## Rattus norvegicus Rpl36a – Large ribosomal subunit protein eL42

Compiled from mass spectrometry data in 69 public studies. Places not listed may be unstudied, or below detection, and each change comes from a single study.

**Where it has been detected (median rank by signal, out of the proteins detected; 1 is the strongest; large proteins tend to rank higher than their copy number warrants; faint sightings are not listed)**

INS-1 cells	no. 400 of 5000 (1 study)
heart primordium	no. 500 of 7200 (1 study)
primitive heart tube	no. 520 of 7100 (1 study)
submandibular gland	no. 440 of 4700 (1 study)
INS-1E cells	no. 580 of 6300 (2 studies, 390 to 770)
bone marrow mesenchymal stromal cells	no. 670 of 7300 (1 study)
R28 cells	no. 640 of 4200 (1 study)
spleen	no. 590 of 2600 (1 study)
atrial cardiomyocytes	no. 810 of 4400 (1 study)
testis	no. 750 of 3000 (4 studies, 480 to 1300)
primary hepatocytes	no. 650 of 2200 (1 study)
oligodendrocyte precursor cells	no. 820 of 3400 (1 study)
INS-1 832/13 cells	no. 820 of 3200 (1 study)
thymus	no. 900 of 3800 (1 study)
muscle	no. 580 of 1400 (1 study)
cortical neurons	no. 1100 of 4700 (1 study)
kidney	no. 1100 of 4000 (4 studies, 780 to 1400)
neurointermediate lobe of pituitary	no. 1500 of 7000 (1 study)
cultured neuronal cells	no. 1500 of 6300 (1 study)
RCS cells	no. 1100 of 3400 (1 study)
lung	no. 1400 of 5100 (3 studies, 880 to 6600)
heart	no. 1300 of 4500 (6 studies, 730 to 1500)
lateral septum	no. 1200 of 3800 (1 study)
skeletal muscle	no. 1000 of 2600 (2 studies, 870 to 1200)
liver	no. 1200 of 3300 (8 studies, middle half 700 to 1400)
nucleus accumbens	no. 1700 of 5900 (2 studies, 1600 to 1900)
brain	no. 1200 of 2800 (6 studies, 740 to 1600)
PC12 cells	no. 1200 of 2700 (2 studies, 1200 to 1300)
cardiomyocyte-neuron co-culture	no. 1200 of 2500 (1 study)
NR8383 cells	no. 1800 of 6000 (1 study)
right atrium	no. 1800 of 5700 (1 study)
hippocampus	no. 2100 of 6800 (4 studies, 1600 to 2900)
spermatids	no. 1600 of 4200 (1 study)
medial prefrontal cortex	no. 1700 of 4500 (1 study)
spinal cord	no. 1800 of 4900 (3 studies, 1600 to 4600)
cardiomyocytes	no. 1700 of 4000 (3 studies, 1200 to 2100)
left atrium	no. 2100 of 5600 (1 study)
spermatocytes	no. 1800 of 4300 (1 study)
right ventricle	no. 2000 of 5300 (1 study)
heart left ventricle	no. 1600 of 3300 (3 studies, 1600 to 2200)
left ventricle	no. 2100 of 5400 (1 study)
cardiac fibroblasts	no. 1600 of 2800 (1 study)
Sertoli cells	no. 2000 of 4400 (1 study)
frontal cortex	no. 2500 of 5800 (2 studies, 1900 to 3100)
trigeminal ganglion	no. 2500 of 4800 (1 study)
medial amygdala	no. 3100 of 4500 (1 study)

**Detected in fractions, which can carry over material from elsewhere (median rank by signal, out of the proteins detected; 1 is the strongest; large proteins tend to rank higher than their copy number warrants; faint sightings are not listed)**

forebrain, nucleus	no. 83 of 850 (1 study)
INS-1E cells, membranes	no. 330 of 9300 (1 study)
INS-1E cells, nucleus	no. 480 of 9300 (1 study)
L6 myoblasts, membranes	no. 840 of 6200 (1 study)
INS-1E cells, cytoplasm	no. 880 of 6800 (1 study)
brain, synaptic vesicles	no. 860 of 3200 (1 study)
cultured neuronal cells, culture medium	no. 840 of 2900 (1 study)
liver, microsomes	no. 1300 of 5400 (1 study)

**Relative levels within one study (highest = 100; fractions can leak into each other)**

liver 100, spleen 50, testis 42, kidney 38, down to brain 20
fractions of INS-1E cells: nucleus 100, membranes 77, whole 69, cytoplasm 35

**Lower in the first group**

nanoceria vs untreated — rat H9c2 myoblast cells — 3.5-fold (n=3)
ATG5 knockout vs wild type — rat PC12 cells (total cell lysate) — 1.8-fold (n=3)

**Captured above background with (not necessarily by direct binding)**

Lys63-ubiquitin pull-down vs control pull-down — pull-downs from primary rat cortical neuron cultures — 16-fold (n=3)
Cypher-BioID2 pull-down vs BioID2 alone — streptavidin pull-downs of biotinylated proteins from neonatal rat ventricular cardiomyocytes expressing BioID2 — 4-fold (n=3)

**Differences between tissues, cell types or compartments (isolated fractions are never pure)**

brain vs liver — Rattus norvegicus — quantified only in brain (n=3)
defect callus with scaffold vs contralateral bone, diabetic rats, 21 days — femoral bone tissue of rats — 2.2-fold higher (n=4)
cytoplasm vs total lysate — Rattus norvegicus INS-1E cells — 2.5-fold lower (n=3)
liver vs brain — Rattus norvegicus — 4.5-fold higher (n=8, technical repeats)
skeletal muscle vs liver, both fresh frozen — Rattus norvegicus — 1.7-fold lower (n=4)
testis vs liver, both fresh frozen — Rattus norvegicus — 2-fold lower (n=4)